Caenorhabditis elegans tbc-2, TBC (Tre-2/Bub2/Cdc16) domain family

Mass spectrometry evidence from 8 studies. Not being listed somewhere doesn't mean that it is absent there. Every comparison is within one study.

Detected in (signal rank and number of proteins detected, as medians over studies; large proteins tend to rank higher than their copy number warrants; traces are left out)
- whole organism  rank 2700 of 4300 (2 studies, 1900 to 3500)
- young adult  rank 3200 of 5400 (1 study)

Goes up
- whole L1 larvae of Caenorhabditis elegans lin-52(n771) mutants | UV-B (60 mJ/cm2, 6 h) vs mock treatment | 1.5× (n=5)
- insoluble protein aggregates from Caenorhabditis elegans | day 6 vs day 0, wild type | 2.1× (n=3)

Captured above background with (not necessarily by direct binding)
- streptavidin pull-downs from L4-stage Caenorhabditis elegans worms grown on OP50 with biotin at 25 C | MSTR-1::TurboID pull-down vs wild-type N2 (no TurboID) | quantified only in MSTR-1 TurboID (n=3)
- streptavidin pull-downs of biotinylated proteins from whole Caenorhabditis elegans animals | DAF-16::TurboID pull-down vs control line pull-down, wild-type background | 350× (n=3)
- streptavidin pull-downs of biotinylated proteins from whole Caenorhabditis elegans animals | DAF-16::TurboID pull-down in daf-2(e1370) vs control line pull-down | 270× (n=3)
- antiserum co-immunoprecipitations from lysate of mixed-stage Caenorhabditis elegans worms | Sip1 pull-down vs pre-immune serum control, at 20 °C | 7.5× (n=3)
- antiserum co-immunoprecipitations from lysate of mixed-stage Caenorhabditis elegans worms | Hsp16.2 pull-down vs pre-immune serum control, at 20 °C | 4.6× (n=3)